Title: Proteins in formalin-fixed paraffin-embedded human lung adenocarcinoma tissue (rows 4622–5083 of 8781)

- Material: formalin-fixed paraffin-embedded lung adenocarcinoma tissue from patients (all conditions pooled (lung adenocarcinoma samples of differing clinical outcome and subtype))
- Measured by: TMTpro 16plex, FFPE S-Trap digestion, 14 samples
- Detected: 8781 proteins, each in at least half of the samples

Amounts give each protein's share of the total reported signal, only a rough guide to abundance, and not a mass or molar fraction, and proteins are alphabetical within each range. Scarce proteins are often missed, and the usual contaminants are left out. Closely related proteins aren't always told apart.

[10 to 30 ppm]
- ACSS3 – Acyl-CoA synthetase short-chain family member 3, mitochondrial
- ADAM15 – Disintegrin and metalloproteinase domain-containing protein 15
- ADAM17 – Disintegrin and metalloproteinase domain-containing protein 17
- ADAM9 – Disintegrin and metalloproteinase domain-containing protein 9
- ADH1C – Alcohol dehydrogenase 1C
- AGPAT2 – 1-acyl-sn-glycerol-3-phosphate acyltransferase beta
- AKTIP – AKT-interacting protein
- ALDH1A2 – Retinal dehydrogenase 2
- ALG1 – Chitobiosyldiphosphodolichol beta-mannosyltransferase
- ALG11 – GDP-Man:Man(3)GlcNAc(2)-PP-Dol alpha-1,2-mannosyltransferase
- ANGPTL2 – Angiopoietin-related protein 2
- ANGPTL4 – Angiopoietin-related protein 4
- ANKMY2 – Ankyrin repeat and MYND domain-containing protein 2
- ANKRD13A – Ankyrin repeat domain-containing protein 13A
- ANKRD22 – Ankyrin repeat domain-containing protein 22
- ANLN – Anillin
- AP1S2 – AP-1 complex subunit sigma-2
- AP4E1 – AP-4 complex subunit epsilon-1
- APOM – Apolipoprotein M
- ARHGEF10 – Rho guanine nucleotide exchange factor 10
- ARHGEF17 – Rho guanine nucleotide exchange factor 17
- ARID4B – AT-rich interactive domain-containing protein 4B
- ARL6IP4 – ADP-ribosylation factor-like protein 6-interacting protein 4
- ARMCX2 – Armadillo repeat-containing X-linked protein 2
- ARMH3 – Armadillo-like helical domain-containing protein 3
- ARSL – Arylsulfatase L
- ASF1A – Histone chaperone ASF1A
- ATPAF1 – ATP synthase mitochondrial F1 complex assembly factor 1
- ATPAF2 – ATP synthase mitochondrial F1 complex assembly factor 2
- AVEN – Cell death regulator Aven
- BID – BH3-interacting domain death agonist
- BMP2K – BMP-2-inducible protein kinase
- BORCS5 – BLOC-1-related complex subunit 5
- BRI3BP – BRI3-binding protein
- BRMS1L – Breast cancer metastasis-suppressor 1-like protein
- BST2 – Bone marrow stromal antigen 2
- BUD13 – BUD13 homolog
- C2CD2 – C2 domain-containing protein 2
- C2CD2L – Phospholipid transfer protein C2CD2L
- CA3 – Carbonic anhydrase 3
- CAMSAP2 – Calmodulin-regulated spectrin-associated protein 2
- CAP2 – Adenylyl cyclase-associated protein 2
- CAPN7 – Calpain-7
- CARD19 – Caspase recruitment domain-containing protein 19
- CCDC134 – Coiled-coil domain-containing protein 134
- CCDC50 – Coiled-coil domain-containing protein 50
- CCDC80 – Coiled-coil domain-containing protein 80
- CCDC88A – Girdin
- CDC27 – Cell division cycle protein 27 homolog
- CDC37L1 – Hsp90 co-chaperone Cdc37-like 1
- CDC42EP1 – Cdc42 effector protein 1
- CDCP1 – CUB domain-containing protein 1
- CDH2 – Cadherin-2
- CDK7 – Cyclin-dependent kinase 7
- CENPB – Major centromere autoantigen B
- CENPC – Centromere protein C
- CEP131 – Centrosomal protein of 131 kDa
- CHCHD4 – Mitochondrial intermembrane space import and assembly protein 40
- CHEK2 – Serine/threonine-protein kinase Chk2
- CHGB – Secretogranin-1
- CILP2 – Cartilage intermediate layer protein 2
- CLEC16A – Protein CLEC16A
- CLNS1A – Methylosome subunit pICln
- CLYBL – Citramalyl-CoA lyase, mitochondrial
- CMSS1 – Protein CMSS1
- CNNM4 – Metal transporter CNNM4
- COA6 – Cytochrome c oxidase assembly factor 6 homolog
- COBLL1 – Cordon-bleu protein-like 1
- COCH – Cochlin
- COIL – Coilin
- COPS7B – COP9 signalosome complex subunit 7b
- COQ3 – Ubiquinone biosynthesis O-methyltransferase, mitochondrial
- COQ8B – Atypical kinase COQ8B, mitochondrial
- CPN2 – Carboxypeptidase N subunit 2
- CPNE2 – Copine-2
- CRBN – Protein cereblon
- CRELD1 – Protein disulfide isomerase CRELD1
- CRTAC1 – Cartilage acidic protein 1
- CRYZL1 – Quinone oxidoreductase-like protein 1
- CWC27 – Spliceosome-associated protein CWC27 homolog
- CXCL8 – Interleukin-8
- CXorf38 – Uncharacterized protein CXorf38
- CYRIA – CYFIP-related Rac1 interactor A
- DAPK3 – Death-associated protein kinase 3
- DCTD – Deoxycytidylate deaminase
- DCTN5 – Dynactin subunit 5
- DDX55 – ATP-dependent RNA helicase DDX55
- DEGS1 – Sphingolipid delta(4)-desaturase DES1
- DENND2D – DENN domain-containing protein 2D
- DENND3 – DENN domain-containing protein 3
- DEPTOR – DEP domain-containing mTOR-interacting protein
- DERPC – Decreased expression in renal and prostate cancer protein
- DHPS – Deoxyhypusine synthase
- DIPK2A – Divergent protein kinase domain 2A
- DNAJB2 – DnaJ homolog subfamily B member 2
- DNAJC17 – DnaJ homolog subfamily C member 17
- DNTTIP1 – Deoxynucleotidyltransferase terminal-interacting protein 1
- DOK1 – Docking protein 1
- DOK2 – Docking protein 2
- DPEP1 – Dipeptidase 1
- DPH1 – 2-(3-amino-3-carboxypropyl)histidine synthase subunit 1
- DPH2 – 2-(3-amino-3-carboxypropyl)histidine synthase subunit 2
- DPY19L1 – Protein C-mannosyl-transferase DPY19L1
- DUS1L – tRNA-dihydrouridine(16/17) synthase [NAD(P)(+)]-like
- DUS3L – tRNA-dihydrouridine(47) synthase [NAD(P)(+)]-like
- DUSP12 – Dual specificity protein phosphatase 12
- DYNC2H1 – Cytoplasmic dynein 2 heavy chain 1
- DYRK1A – Dual specificity tyrosine-phosphorylation-regulated kinase 1A
- ECHDC3 – Enoyl-CoA hydratase domain-containing protein 3, mitochondrial
- EHMT1 – Histone-lysine N-methyltransferase EHMT1
- ELOVL5 – Very long chain fatty acid elongase 5
- ELP4 – Elongator complex protein 4
- EMC6 – ER membrane protein complex subunit 6
- ERO1B – ERO1-like protein beta
- ESYT1 – Extended synaptotagmin-1
- EXOSC4 – Exosome complex component RRP41
- F8A1 – 40-kDa huntingtin-associated protein
- FAM118B – Protein FAM118B
- FAM120B – Constitutive coactivator of peroxisome proliferator-activated receptor gamma
- FAM20B – Glycosaminoglycan xylosylkinase
- FARS2 – Phenylalanine--tRNA ligase, mitochondrial
- FAT1 – Protocadherin Fat 1
- FBN2 – Fibrillin-2
- FBXO4 – F-box only protein 4
- FBXW11 – F-box/WD repeat-containing protein 11
- FCGR2A – Low affinity immunoglobulin gamma Fc region receptor II-a
- FCGRT – IgG receptor FcRn large subunit p51
- FCHSD1 – F-BAR and double SH3 domains protein 1
- FCN1 – Ficolin-1
- FERMT1 – Fermitin family homolog 1
- FHIT – Bis(5'-adenosyl)-triphosphatase
- FLCN – Folliculin
- FLYWCH2 – FLYWCH family member 2
- FNBP4 – Formin-binding protein 4
- FNTB – Protein farnesyltransferase subunit beta
- FRG1 – Protein FRG1
- FYB1 – FYN-binding protein 1
- FYN – Tyrosine-protein kinase Fyn
- GAN – Gigaxonin
- GAS7 – Growth arrest-specific protein 7
- GBP4 – Guanylate-binding protein 4
- GDAP2 – Ganglioside-induced differentiation-associated protein 2
- GGA3 – ADP-ribosylation factor-binding protein GGA3
- GGACT – Gamma-glutamylaminecyclotransferase
- GNAI1 – Guanine nucleotide-binding protein G(i) subunit alpha-1
- GNL3L – Guanine nucleotide-binding protein-like 3-like protein
- GPR108 – Protein GPR108
- GSTA1 – Glutathione S-transferase A1
- GSTT2B – Glutathione S-transferase theta-2B
- GUCY1B1 – Guanylate cyclase soluble subunit beta-1
- H2BC20P – Putative histone H2B type 2-C
- HBG2 – Hemoglobin subunit gamma-2
- HDAC7 – Histone deacetylase 7
- HIRIP3 – HIRA-interacting protein 3
- HLCS – Biotin--protein ligase
- HMCES – Abasic site processing protein HMCES
- HMGN3 – High mobility group nucleosome-binding domain-containing protein 3
- HNRNPR – Heterogeneous nuclear ribonucleoprotein R
- HOMER3 – Homer protein homolog 3
- HPCAL1 – Hippocalcin-like protein 1
- HSCB – Iron-sulfur cluster co-chaperone protein HscB
- IFIT2 – Interferon-induced protein with tetratricopeptide repeats 2
- IFT25 – Intraflagellar transport protein 25 homolog
- IGHV3-64D – Immunoglobulin heavy variable 3-64D
- IGKV2-24 – Immunoglobulin kappa variable 2-24
- IGKV2-30 – Immunoglobulin kappa variable 2-30
- IKBKG – NF-kappa-B essential modulator
- IL1RAP – Interleukin-1 receptor accessory protein
- INTS10 – Integrator complex subunit 10
- INTS12 – Integrator complex subunit 12
- IPO8 – Importin-8
- IRF2 – Interferon regulatory factor 2
- ISLR – Immunoglobulin superfamily containing leucine-rich repeat protein
- ITGB6 – Integrin beta-6
- ITPKB – Inositol-trisphosphate 3-kinase B
- IVL – Involucrin
- JAM3 – Junctional adhesion molecule C
- KEAP1 – Kelch-like ECH-associated protein 1
- KHK – Ketohexokinase
- KIF11 – Kinesin-like protein KIF11
- KIF13A – Kinesin-like protein KIF13A
- KIF5C – Kinesin heavy chain isoform 5C
- KSR1 – Kinase suppressor of Ras 1
- LENG8 – Leukocyte receptor cluster member 8
- LILRB4 – Leukocyte immunoglobulin-like receptor subfamily B member 4
- LIMD1 – LIM domain-containing protein 1
- LMTK2 – Serine/threonine-protein kinase LMTK2
- LPXN – Leupaxin
- LRRC20 – Leucine-rich repeat-containing protein 20
- LRWD1 – Leucine-rich repeat and WD repeat-containing protein 1
- LSAMP – Limbic system-associated membrane protein
- LSM14B – Protein LSM14 homolog B
- LTBP3 – Latent-transforming growth factor beta-binding protein 3
- LTV1 – Protein LTV1 homolog
- LYST – Lysosomal-trafficking regulator
- MAG – Myelin-associated glycoprotein
- MAN1A2 – Mannosyl-oligosaccharide 1,2-alpha-mannosidase IB
- MAP6 – Microtubule-associated protein 6
- MAPK14 – Mitogen-activated protein kinase 14
- MBD1 – Methyl-CpG-binding domain protein 1
- MCEMP1 – Mast cell-expressed membrane protein 1
- MCL1 – Induced myeloid leukemia cell differentiation protein Mcl-1
- MED12 – Mediator of RNA polymerase II transcription subunit 12
- MED16 – Mediator of RNA polymerase II transcription subunit 16
- MED17 – Mediator of RNA polymerase II transcription subunit 17
- MED24 – Mediator of RNA polymerase II transcription subunit 24
- MELTF – Melanotransferrin
- MEN1 – Menin
- METTL1 – tRNA (guanine-N(7)-)-methyltransferase
- MGP – Matrix Gla protein
- MICAL3 – [F-actin]-monooxygenase MICAL3
- MIER1 – Mesoderm induction early response protein 1
- MIF4GD – MIF4G domain-containing protein
- MLST8 – Target of rapamycin complex subunit LST8
- MMAB – Corrinoid adenosyltransferase MMAB
- MMP19 – Matrix metalloproteinase-19
- MOSPD2 – Motile sperm domain-containing protein 2
- MPHOSPH8 – M-phase phosphoprotein 8
- MPV17 – Mitochondrial inner membrane protein Mpv17
- MRM1 – rRNA methyltransferase 1, mitochondrial
- MRPL30 – Large ribosomal subunit protein uL30m
- MRPL54 – Large ribosomal subunit protein mL54
- MRPS12 – Small ribosomal subunit protein uS12m
- MSRA – Mitochondrial peptide methionine sulfoxide reductase
- MSRB2 – Methionine-R-sulfoxide reductase B2, mitochondrial
- MTA3 – Metastasis-associated protein MTA3
- MTG1 – Mitochondrial ribosome-associated GTPase 1
- MTMR10 – Myotubularin-related protein 10
- MTMR12 – Myotubularin-related protein 12
- MTR – Methionine synthase
- MTUS1 – Microtubule-associated tumor suppressor 1
- MXRA8 – Matrix remodeling-associated protein 8
- MYL6B – Myosin light chain 6B
- NAA16 – N-alpha-acetyltransferase 16, NatA auxiliary subunit
- NACAD – NAC-alpha domain-containing protein 1
- NAT1 – Arylamine N-acetyltransferase 1
- NBEAL1 – Neurobeachin-like protein 1
- NCAN – Neurocan core protein
- NCK1 – SH2/SH3 adapter protein NCK1
- NDUFAF1 – Complex I intermediate-associated protein 30, mitochondrial
- NDUFAF5 – Arginine-hydroxylase NDUFAF5, mitochondrial
- NDUFB3 – NADH dehydrogenase [ubiquinone] 1 beta subcomplex subunit 3
- NEBL – Nebulette
- NEDD4 – E3 ubiquitin-protein ligase NEDD4
- NFATC2 – Nuclear factor of activated T-cells, cytoplasmic 2
- NFIB – Nuclear factor 1 B-type
- NGDN – Neuroguidin
- NLRC4 – NLR family CARD domain-containing protein 4
- NMNAT1 – Nicotinamide/nicotinic acid mononucleotide adenylyltransferase 1
- NOA1 – Nitric oxide-associated protein 1
- NOL7 – U3 small nucleolar RNA-associated protein NOL7
- NOP53 – Ribosome biogenesis protein NOP53
- NOS1AP – Carboxyl-terminal PDZ ligand of neuronal nitric oxide synthase protein
- NOSIP – Nitric oxide synthase-interacting protein
- NPM3 – Nucleoplasmin-3
- NRAS – GTPase NRas
- NRBP2 – Nuclear receptor-binding protein 2
- NTHL1 – Endonuclease III-like protein 1
- NTMT1 – N-terminal Xaa-Pro-Lys N-methyltransferase 1
- NUBP1 – Cytosolic Fe-S cluster assembly factor NUBP1
- NUBPL – Iron-sulfur cluster transfer protein NUBPL
- ORC5 – Origin recognition complex subunit 5
- OSBPL11 – Oxysterol-binding protein-related protein 11
- OSTC – Oligosaccharyltransferase complex subunit OSTC
- OTUD7B – OTU domain-containing protein 7B
- P0DOX4 – Immunoglobulin epsilon heavy chain
- P2RX4 – P2X purinoceptor 4
- PAFAH2 – Platelet-activating factor acetylhydrolase 2, cytoplasmic
- PAM – Peptidyl-glycine alpha-amidating monooxygenase
- PANK2 – Pantothenate kinase 2, mitochondrial
- PARL – Presenilin-associated rhomboid-like protein, mitochondrial
- PARVB – Beta-parvin
- PCMTD1 – Protein-L-isoaspartate O-methyltransferase domain-containing protein 1
- PDE3A – cGMP-inhibited 3',5'-cyclic phosphodiesterase 3A
- PDE6D – Retinal rod rhodopsin-sensitive cGMP 3',5'-cyclic phosphodiesterase subunit delta
- PEX13 – Peroxisomal membrane protein PEX13
- PEX6 – Peroxisomal ATPase PEX6
- PHF8 – Histone lysine demethylase PHF8
- PHYKPL – 5-phosphohydroxy-L-lysine phospho-lyase
- PIH1D1 – PIH1 domain-containing protein 1
- PIK3AP1 – Phosphoinositide 3-kinase adapter protein 1
- PIK3CB – Phosphatidylinositol 4,5-bisphosphate 3-kinase catalytic subunit beta isoform
- PIK3CD – Phosphatidylinositol 4,5-bisphosphate 3-kinase catalytic subunit delta isoform
- PLCD3 – 1-phosphatidylinositol 4,5-bisphosphate phosphodiesterase delta-3
- PLD1 – Phospholipase D1
- PLEC – Plectin
- PLEKHA2 – Pleckstrin homology domain-containing family A member 2
- PLPP1 – Phospholipid phosphatase 1
- PLXNB1 – Plexin-B1
- PLXNC1 – Plexin-C1
- PLXND1 – Plexin-D1
- POLE3 – DNA polymerase epsilon subunit 3
- POLR3E – DNA-directed RNA polymerase III subunit RPC5
- POLRMT – DNA-directed RNA polymerase, mitochondrial
- POMGNT1 – Protein O-linked-mannose beta-1,2-N-acetylglucosaminyltransferase 1
- POU2F1 – POU domain, class 2, transcription factor 1
- PPIC – Peptidyl-prolyl cis-trans isomerase C
- PPIL2 – RING-type E3 ubiquitin-protein ligase PPIL2
- PPP1R14A – Protein phosphatase 1 regulatory subunit 14A
- PRG4 – Proteoglycan 4
- PRKACA – cAMP-dependent protein kinase catalytic subunit alpha
- PRKACB – cAMP-dependent protein kinase catalytic subunit beta
- PRMT3 – Protein arginine N-methyltransferase 3
- PRMT9 – Protein arginine N-methyltransferase 9
- PTDSS1 – Phosphatidylserine synthase 1
- PTGR3 – Prostaglandin reductase 3
- PTTG1IP – Pituitary tumor-transforming gene 1 protein-interacting protein
- PUM2 – Pumilio homolog 2
- QSER1 – Glutamine and serine-rich protein 1
- QTRT2 – Queuine tRNA-ribosyltransferase accessory subunit 2
- RAB29 – Ras-related protein Rab-7L1
- RAB8B – Ras-related protein Rab-8B
- RAD1 – Cell cycle checkpoint protein RAD1
- RAF1 – RAF proto-oncogene serine/threonine-protein kinase
- RALBP1 – RalA-binding protein 1
- RANBP9 – Ran-binding protein 9
- RAP1GAP – Rap1 GTPase-activating protein 1
- RAP2C – Ras-related protein Rap-2c
- RASGRP2 – RAS guanyl-releasing protein 2
- RASSF2 – Ras association domain-containing protein 2
- RBFOX2 – RNA binding protein fox-1 homolog 2
- RBKS – Ribokinase
- RBL2 – Retinoblastoma-like protein 2
- RBM7 – RNA-binding protein 7
- RBSN – Rabenosyn-5
- RBX1 – E3 ubiquitin-protein ligase RBX1
- REEP4 – Receptor expression-enhancing protein 4
- RFT1 – Man(5)GlcNAc(2)-PP-dolichol translocation protein RFT1
- RFX1 – MHC class II regulatory factor RFX1
- RGS10 – Regulator of G-protein signaling 10
- RHOB – Rho-related GTP-binding protein RhoB
- RINT1 – RAD50-interacting protein 1
- RIT1 – GTP-binding protein Rit1
- RMND1 – Required for meiotic nuclear division protein 1 homolog
- RNASEH2B – Ribonuclease H2 subunit B
- ROGDI – Protein rogdi homolog
- RPA3 – Replication protein A 14 kDa subunit
- RPAP1 – RNA polymerase II-associated protein 1
- RPF1 – Ribosome production factor 1
- RPP40 – Ribonuclease P protein subunit p40
- RPS27L – Ribosomal protein eS27-like
- RRP7A – Ribosomal RNA-processing protein 7 homolog A
- RSBN1 – Lysine-specific demethylase 9
- RSRC2 – Arginine/serine-rich coiled-coil protein 2
- RTN4IP1 – NAD(P)H oxidoreductase RTN4IP1, mitochondrial
- RYBP – RING1 and YY1-binding protein
- S100A2 – Protein S100-A2
- S100B – Protein S100-B
- SAMD4B – Protein Smaug homolog 2
- SAMD9 – Sterile alpha motif domain-containing protein 9
- SAMD9L – Sterile alpha motif domain-containing protein 9-like
- SASH3 – SAM and SH3 domain-containing protein 3
- SBNO1 – Protein strawberry notch homolog 1
- SCAF4 – SR-related and CTD-associated factor 4
- SCAF8 – SR-related and CTD-associated factor 8
- SCG2 – Secretogranin-2
- SDC4 – Syndecan-4
- SDHC – Succinate dehydrogenase cytochrome b560 subunit, mitochondrial
- SEL1L3 – Protein sel-1 homolog 3
- SELENOS – Selenoprotein S
- SEPSECS – O-phosphoseryl-tRNA(Sec) selenium transferase
- SERPINE1 – Plasminogen activator inhibitor 1
- SESTD1 – SEC14 domain and spectrin repeat-containing protein 1
- SFRP4 – Secreted frizzled-related protein 4
- SFXN4 – Sideroflexin-4
- SLC1A4 – Neutral amino acid transporter A
- SLC25A19 – Mitochondrial thiamine pyrophosphate carrier
- SLC35A4 – SLC35A4 upstream open reading frame protein
- SLC39A11 – Zinc transporter ZIP11
- SLC4A2 – Anion exchange protein 2
- SLC67A1 – Solute carrier family 67 member A1
- SLC6A14 – Sodium- and chloride-dependent neutral and basic amino acid transporter B(0+)
- SLMAP – Sarcolemmal membrane-associated protein
- SMNDC1 – Survival of motor neuron-related-splicing factor 30
- SNCA – Alpha-synuclein
- SNX33 – Sorting nexin-33
- SOS1 – Son of sevenless homolog 1
- SPINT2 – Kunitz-type protease inhibitor 2
- SPON1 – Spondin-1
- SPON2 – Spondin-2
- SPRYD7 – SPRY domain-containing protein 7
- SPTAN1 – Spectrin alpha chain, non-erythrocytic 1
- SRA1 – Steroid receptor RNA activator 1
- ST6GAL1 – Beta-galactoside alpha-2,6-sialyltransferase 1
- STK38L – Serine/threonine-protein kinase 38-like
- STRN4 – Striatin-4
- STS – Steryl-sulfatase
- SUGP1 – SURP and G-patch domain-containing protein 1
- SULT2B1 – Sulfotransferase 2B1
- SUMO2 – Small ubiquitin-related modifier 2
- SUMO3 – Small ubiquitin-related modifier 3
- SYNJ2BP – Synaptojanin-2-binding protein
- SZRD1 – SUZ RNA-binding domain-containing
- TAMM41 – Phosphatidate cytidylyltransferase, mitochondrial
- TAOK1 – Serine/threonine-protein kinase TAO1
- TAPBPL – Tapasin-related protein
- TCAF1 – TRPM8 channel-associated factor 1
- TDP2 – Tyrosyl-DNA phosphodiesterase 2
- TDRD7 – Tudor domain-containing protein 7
- TERF2 – Telomeric repeat-binding factor 2
- TFAP2E – Transcription factor AP-2-epsilon
- TFB1M – Dimethyladenosine transferase 1, mitochondrial
- THOC7 – THO complex subunit 7
- TIMP2 – Metalloproteinase inhibitor 2
- TK1 – Thymidine kinase, cytosolic
- TK2 – Thymidine kinase 2, mitochondrial
- TM7SF2 – Delta(14)-sterol reductase TM7SF2
- TMA16 – Translation machinery-associated protein 16
- TMEM167A – Protein kish-A
- TMEM230 – Transmembrane protein 230
- TMEM41A – Transmembrane protein 41A
- TMEM65 – Transmembrane protein 65
- TMEM97 – Sigma intracellular receptor 2
- TMLHE – Trimethyllysine dioxygenase, mitochondrial
- TMOD1 – Tropomodulin-1
- TNFAIP8 – Tumor necrosis factor alpha-induced protein 8
- TOR1B – Torsin-1B
- TOX4 – TOX high mobility group box family member 4
- TRIM22 – E3 ubiquitin-protein ligase TRIM22
- TSC1 – Hamartin
- TSR2 – Pre-rRNA-processing protein TSR2 homolog
- TUBA1A – Tubulin alpha-1A chain
- TUT1 – Speckle targeted PIP5K1A-regulated poly(A) polymerase
- UBAC1 – Ubiquitin-associated domain-containing protein 1
- UBASH3B – Ubiquitin-associated and SH3 domain-containing protein B
- UBE2G1 – Ubiquitin-conjugating enzyme E2 G1
- UBQLN2 – Ubiquilin-2
- UBR7 – Putative E3 ubiquitin-protein ligase UBR7
- UCKL1 – Uridine-cytidine kinase-like 1
- UGGT2 – UDP-glucose:glycoprotein glucosyltransferase 2
- UNC119B – Protein unc-119 homolog B
- URI1 – Unconventional prefoldin RPB5 interactor 1
- USP11 – Ubiquitin carboxyl-terminal hydrolase 11
- USP13 – Ubiquitin carboxyl-terminal hydrolase 13
- USP25 – Ubiquitin carboxyl-terminal hydrolase 25
- USP40 – Ubiquitin carboxyl-terminal hydrolase 40
- UTP18 – U3 small nucleolar RNA-associated protein 18 homolog
- VMA12 – Vacuolar ATPase assembly protein VMA12
- VMP1 – Vacuole membrane protein 1
- VPS37B – Vacuolar protein sorting-associated protein 37B
- WDFY3 – WD repeat and FYVE domain-containing protein 3
- WDR74 – WD repeat-containing protein 74
- WDR75 – WD repeat-containing protein 75
- WWC3 – Protein WWC3
- XDH – Xanthine dehydrogenase/oxidase
- XIAP – E3 ubiquitin-protein ligase XIAP
- XYLB – Xylulose kinase
- YIPF3 – Protein YIPF3
- YIPF4 – Protein YIPF4
- YTHDF1 – YTH domain-containing family protein 1
- ZC2HC1A – Zinc finger C2HC domain-containing protein 1A
- ZC3H4 – Zinc finger CCCH domain-containing protein 4
- ZC3H7A – Zinc finger CCCH domain-containing protein 7A
- ZC3H7B – Zinc finger CCCH domain-containing protein 7B
- ZGPAT – Zinc finger CCCH-type with G patch domain-containing protein
- ZMYM2 – Zinc finger MYM-type protein 2
- ZMYM3 – Zinc finger MYM-type protein 3
- ZNF22 – Zinc finger protein 22
- ZNF687 – Zinc finger protein 687
- ZNF830 – Zinc finger protein 830
- ZNFX1 – NFX1-type zinc finger-containing protein 1
- ZNRD2 – Protein ZNRD2